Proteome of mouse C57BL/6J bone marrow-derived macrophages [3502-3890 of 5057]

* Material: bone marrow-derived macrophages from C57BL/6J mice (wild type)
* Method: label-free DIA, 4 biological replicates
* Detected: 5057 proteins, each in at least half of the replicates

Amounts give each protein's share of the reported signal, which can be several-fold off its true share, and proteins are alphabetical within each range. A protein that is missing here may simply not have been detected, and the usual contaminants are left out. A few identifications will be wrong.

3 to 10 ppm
gene	accession
Acot11	Q8VHQ9
Actbl2	Q8BFZ3
Adap2	Q8R2V5
Adgb	G3UZ78
Afg2a	Q3UMC0
Afg3l1	Q920A7
Agpat1	O35083
Aida	Q8C4Q6
Akap13	E9Q394
Aldh7a1	Q9DBF1
Alg2	Q9DBE8
Anapc1	P53995
Antxr2	Q6DFX2
Arhgap10	Q6Y5D8
Arhgap31	A6X8Z5
Arid1b	E9Q4N7
Arid3a	Q62431
Armc6	Q8BNU0
Armcx3	Q8BHS6
Arpin	Q9D0A3
Arsa	P50428
Ascc2	Q91WR3
Ate1	Q9Z2A5
Atf3	Q60765
Atp8a1	P70704
B3galt6	Q91Z92
Bad	Q61337
Baz1a	O88379
Bcas3	Q8CCN5
Bckdha	P50136
Bcl7c	O08664
Becn1	O88597
Bicd1/Bicd2	Q8BR07
Bnip2	O54940
Brd1	G5E8P1
Brd3	Q8K2F0
Bsdc1	Q80Y55
C2cd2l	Q80X80
Camlg	P49070
Camp	P51437
Card19	Q9D1I2
Casc3	Q8K3W3
Cblb	Q3TTA7
Ccdc51	Q3URS9
Ccdc88a	Q5SNZ0
Cd302	Q9DCG2
Cdc40	Q9DC48
Cds2	Q99L43
Cenpc	P49452
Cep128	Q8BI22
Cers5	Q9D6K9
Cetn2	Q9R1K9
Chmp6	P0C0A3
Chmp7	Q8R1T1
Chst14	Q80V53
Cln8	Q9QUK3
Clp1	Q99LI9
Clptm1l	Q8BXA5
Clybl	Q8R4N0
Cnot10	Q8BH15
Cnrip1	Q5M8N0
Cog3	Q8CI04
Cog7	Q3UM29
Coq3	Q8BMS4
Coq8b	Q566J8
Coq9	Q8K1Z0
Cox16	Q9CR63
Cpeb4	Q7TN98
Cpox	P36552
Cpsf2	O35218
Creld1	Q91XD7
Cript	O70333
Csf2rb2/Csf2rb	P26954
Csnk1e	Q9JMK2
Cstf2t	Q8C7E9
Ctdspl2	Q8BG15
Cuedc2	Q9CXX9
Cul4a	Q3TCH7
Cwc27	Q3TKY6
Cwf19l1	Q8CI33
Dap3	Q9ER88
Dcaf7	P61963
Ddx24	Q9ESV0
Ddx31	Q6NZQ2
Ddx56	Q9D0R4
Dennd1a	Q8K382
Dennd6a	Q8BH65
Derpc	P0CG14
Dhx29	Q6PGC1
Dhx58	Q99J87
Dido1	Q8C9B9
Dlgap4	B1AZP2
Dnajb12	Q9QYI4
Dnajb6	O54946
Dnmbp	Q6TXD4
Dohh	Q99LN9
Dpep2	Q8C255
Dus3l	Q91XI1
Dusp22	Q99N11
Dym	Q8CHY3
Dynlt1	P51807
Eefsec	Q9JHW4
Eipr1	Q8K0G5
Elmod2	Q8BGF6
Elovl1	Q9JLJ5
Enoph1	Q8BGB7
Erc1	Q99MI1
Ercc1	P07903
Erlec1	Q8VEH8
Exosc1	Q9DAA6
Exosc9	Q9JHI7
Fahd2a	Q3TC72
Fam76a	Q922G2
Fdx1	P46656
Fdx2	Q9CPW2
Fgd2	Q8BY35
Fgfr1op2	Q9CRA9
Flcn	Q8QZS3
Fmo5	P97872
Foxk2	Q3UCQ1
Foxo3	Q9WVH4
Foxp1	P58462
FRRS1	Q8K385
Fv4	P11370
Fyco1	Q8VDC1
Gab2	Q9Z1S8
Gabarapl2	P60521
Gamt	O35969
Gbp2	Q9Z0E6
Gdap2	Q9DBL2
Gfm2	Q8R2Q4
Gga3	Q8BMI3
Gigyf1	Q99MR1
Gins3	Q9CY94
Gnl2	Q99LH1
Gnpnat1	Q9JK38
Golga3	P55937
Gpat4	Q8K2C8
Gsk3a	Q2NL51
Gtf2e1	Q9D0D5
Gtf3c2	Q8BL74
Gtf3c5	Q8R2T8
Gys1	Q9Z1E4
Hdac2	P70288
Heatr3	Q8BQM4
Heatr5a	Q5PRF0
Herc4	Q6PAV2
Hirip3	Q8BLH7
Hps6	Q8BLY7
Hsd17b7	O88736
Hycc1	Q6P9N1
Ift22	Q9DAI2
Igsf8	Q8R366
Incenp	Q9WU62
Inpp5f	Q8CDA1
Irf2	P23906
Itgb3	O54890
Itm2c	Q91VK4
Junb	P09450
Kank2	Q8BX02
Kdm3b	Q6ZPY7
Kif1b	Q60575
Kifap3	P70188
Kifc1	Q9QWT9
Klf13	Q9JJZ6
Kri1	Q8VDQ9
Lair1	Q8BG84
Ldlrap1	Q8C142
Leo1	Q5XJE5
Lipe	P54310
Lman2l	P59481
Lpcat3	Q91V01
Lrmda	Q9D9B4
LRWD1	Q8BUI3
Lsg1	Q3UM18
Ltv1	Q6NSQ7
Luc7l3	Q5SUF2
Luzp1	Q8R4U7
Madd	Q80U28
Man1b1	A2AJ15
Map3k20	Q9ESL4
Mapk9	Q9WTU6
Mbd3	Q9Z2D8
Mboat7	Q8CHK3
Mcub	Q810S1
Mcur1	Q9CXD6
Med24	Q99K74
Mink1	Q9JM52
Mmtag2	Q99LX5
Morc3	F7BJB9
Mospd2	Q9CWP6
Mrfap1	Q9CQL7
Mrpl10	Q3TBW2
Mrpl3	Q99N95
Mrpl37	Q921S7
Mrps11	Q9DCA2
Mrps24	Q9CQV5
Mrps35	Q8BJZ4
Msmo1	Q9CRA4
Msrb2	Q78J03
Mtfr1l	Q9CWE0
Mtmr12	Q80TA6
Mtpap	Q9D0D3
Mvb12a	Q78HU3
Myh10	Q61879
Naa30	Q8CES0
Naa35	Q6PHQ8
Naprt	Q8CC86
Nbn	Q9R207
Ndrg3	Q9QYF9
Ndufaf7	Q9CWG8
Nes	Q6P5H2
Nhlrc2	Q8BZW8
Nipbl	Q6KCD5
Nme4	Q9WV84
Nol9	Q3TZX8
Npl	Q9DCJ9
Nsmce2	Q91VT1
Nudt16	Q6P3D0
Nup188	Q6ZQH8
Oard1	Q8R5F3
Osbpl1a	Q91XL9
Otud6b	Q8K2H2
Paf1	Q8K2T8
Paip1	Q8VE62
Paip2	Q9D6V8
Pald1	P70261
Parn	Q8VDG3
Parp12	Q8BZ20
Parp3	Q3ULW8
Parp4	E9PYK3
Parp9	Q8CAS9
Paxbp1	P58501
Pc	Q05920
Pcif1	P59114
Pclaf	Q9CQX4
Pcyox1l	Q8C7K6
Pcyt2	Q922E4
Pdcd4	Q61823
Pdk3	Q922H2
Pef1	Q8BFY6
Pex5	O09012
Pfkm	P47857
Phf23	Q8BSN5
Phf8	Q80TJ7
Pi4kb	Q8BKC8
Piezo1	E2JF22
Pip4p2	Q9CZX7
Pip5k1c	O70161
Pithd1	Q8BWR2
Plcl2	Q8K394
Plekha1	Q8BUL6
Plxdc1	Q91ZV7
Pold1	P52431
Poldip2	Q91VA6
Polr2i	P60898
Ppa2	Q91VM9
Ppan	Q91YU8
Ppfia2	Q8BSS9
Ppfibp1	Q8C8U0
Ppil4	Q9CXG3
Ppip5k2	Q6ZQB6
Ppm1f	Q8CGA0
Ppme1	Q8BVQ5
Ppox	P51175
Ppp1r8	Q8R3G1
Ppp4r3a	Q6P2K6
Ppwd1	Q8CEC6
Prkch	P23298
Prkx	Q922R0
Prmt1	Q9JIF0
Prp4k	Q61136
Prune1	Q8BIW1
Ptpmt1	Q66GT5
Pwp2	Q8BU03
Qtrt1	Q9JMA2
Rab43	Q8CG50
Rab6b	P61294
Rabl6	Q5U3K5
Ranbp9	P69566
Rars2	Q3U186
Rbm34	Q8C5L7
Rbm4/Rbm4b	Q8C7Q4
Rcor1	Q8CFE3
Retsat	Q64FW2
Rfc1	P35601
Rhbdf2	Q80WQ6
Rimoc1	Q8BR90
Riox1	Q9JJF3
Rnf135	Q9CWS1
Rnf181	Q9CY62
Rngtt	O55236
Rpa1	Q8VEE4
Rpap3	Q9D706
Rpe	Q8VEE0
Rpl7l1	Q9D8M4
Rpp25l	Q99JH1
Rps6ka4	Q9Z2B9
Rras	P10833
Rreb1	Q3UH06
Rtf1	A2AQ19
Sap30bp	Q02614
Sars2	Q9JJL8
Scin	Q60604
Sdhd	Q9CXV1
Seh1l	Q8R2U0
Selenoh	Q3UQA7
Selenoo	Q9DBC0
Sema4d	O09126
Senp3	Q9EP97
Serhl	Q9EPB5
Serinc1	Q9QZI8
Sh3bp2	Q06649
Shoc2	O88520
Sidt2	Q8CIF6
Sirt5	Q8K2C6
Slamf7	Q8BHK6
Slc35e1	Q8CD26
Slc49a4	Q8BFQ6
Smg9	Q9DB90
Smyd3	Q9CWR2
Snap47	Q8R570
Srgap1	Q91Z69
Ssh3	Q8K330
Stard5	Q9EPQ7
Stat5b	P42232
Stx2	Q00262
Sugp1	Q8CH02
Sun1	Q9D666
Suz12	Q80U70
Syf2	Q9D198
Syne1	Q6ZWR6
Tax1bp1	Q3UKC1
Tbc1d10a	P58802
Tbc1d23	Q8K0F1
Tbc1d9b	Q5SVR0
Tbce	Q8CIV8
Tbrg4	Q91YM4
Tfeb	Q9R210
Timm23	Q9WTQ8
Tkfc	Q8VC30
Tlr2	Q9QUN7
Tlr9	Q9EQU3
Tm9sf1	Q9DBU0
Tmed8	Q3UHI4
Tmem167a	Q9CR64
Tmem192	Q9CXT7
Tmem205	Q91XE8
Tmf1	B9EKI3
Tmub1	Q9JMG3
Tnip1	Q9WUU8
Tnip2	Q99JG7
Tnpo2	Q99LG2
Tox4	Q8BU11
Trappc9	Q3U0M1
Trim3	Q9R1R2
Trim56	Q80VI1
Trio	Q0KL02
Trip10	Q8CJ53
Trip4	Q9QXN3
Trmt1	Q3TX08
Tstd3	Q9D0B5
Ttc27	Q8CD92
Ttc7a	Q8BGB2
Ttc9c	Q810A3
Ttf2	Q5NC05
Tubgcp2	Q921G8
Tusc1	Q673H1
Txnrd2	Q9JLT4
Ubash3b	Q8BGG7
Ube2j1	Q9JJZ4
Ube4a	E9Q735
Ubr2	Q6WKZ8
Uhrf2	Q7TMI3
Usp16	Q99LG0
Vmp1	Q99KU0
Vrk3	Q8K3G5
Wapl	Q65Z40
Wdfy2	Q8BUB4
Wdr12	Q9JJA4
Wdr33	Q8K4P0
Wdr44	Q6NVE8
Wdr46	Q9Z0H1
Xpo5	Q924C1
Xpot	Q9CRT8
Yeats4	Q9CR11
Zfp36l1	P23950
Znf22	Q9ERU3
Znf512	Q69Z99